**PC 39:0**

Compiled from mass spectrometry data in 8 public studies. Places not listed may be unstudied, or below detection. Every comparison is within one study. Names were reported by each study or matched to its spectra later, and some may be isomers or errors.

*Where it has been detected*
kidney (Mus musculus): 2 studies
skeletal muscle (Danio rerio): 1 study
HEK293 cells (Homo sapiens): 1 study
22Rv1 cells (Homo sapiens): 1 study
sciatic nerve (Mus musculus): 1 study
basal ganglia (Mus musculus): 1 study
cerebellum (Mus musculus): 1 study
hypothalamus (Mus musculus): 1 study
medulla (Mus musculus): 1 study
midbrain (Mus musculus): 1 study
pons (Mus musculus): 1 study
thalamus (Mus musculus): 1 study
lung (Mus musculus): 1 study
lung (Mus musculus with Mycobacterium tuberculosis): 1 study
heart (Mus musculus): 1 study